# Sus scrofa AMBP Protein AMBP [P04366]

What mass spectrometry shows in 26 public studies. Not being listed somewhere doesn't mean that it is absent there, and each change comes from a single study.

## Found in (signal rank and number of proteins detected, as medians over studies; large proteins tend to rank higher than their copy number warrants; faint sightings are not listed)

- blood serum	#38 of 320 (1 study)
- blood plasma	#71 of 1000 (1 study)
- artery	#150 of 2100 (1 study)
- cerebrospinal fluid	#120 of 740 (1 study)
- lung	#550 of 6100 (1 study)
- breast	#480 of 2200 (1 study)
- longissimus dorsi muscle	#950 of 5100 (1 study)
- lung	#940 of 4600 (1 study)
- liver	#850 of 3700 (2 studies, 720 to 980)
- pancreas	#1200 of 6500 (2 studies, 520 to 1800)
- lung upper lobe	#800 of 2900 (1 study)
- right atrium	#1300 of 5200 (1 study)
- lung lower lobe	#1100 of 3200 (1 study)
- left atrium	#1500 of 5200 (1 study)
- skeletal muscle	#1100 of 3000 (1 study)
- small intestine submucosa	#810 of 1300 (1 study)
- left ventricle	#1600 of 5000 (1 study)
- glomerulus	#940 of 1400 (1 study)
- right ventricle	#1900 of 5000 (1 study)
- fermented sausage (Sus scrofa with Lactococcus lactis)	#1200 of 1900 (1 study)
- kidney	#1600 of 3300 (1 study)
- heart	#1600 of 2400 (1 study)
- proximal colon	#2100 of 3500 (1 study)
- endometrium	#3600 of 5100 (1 study)

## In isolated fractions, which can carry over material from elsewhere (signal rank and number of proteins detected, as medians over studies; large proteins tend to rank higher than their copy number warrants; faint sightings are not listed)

- blood plasma, depleted of abundant proteins	#42 of 620 (2 studies, 39 to 44)
- blood serum, depleted of abundant proteins	#47 of 390 (1 study)
- breast, decellularized extracellular matrix	#150 of 1300 (1 study)
- artery, decellularized extracellular matrix	#390 of 2400 (1 study)
- kidney, cytosol	#470 of 1600 (1 study)

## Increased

- 360 days vs 60 days of age [backfat of Ningxiang barrow pigs]: 1.5x (n=3)

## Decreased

- abdominal sepsis with early APRV vs sham laparotomy [blood plasma of female Yorkshire pigs depleted of abundant proteins, 36 h into the experiment]: 1.7x (n=4)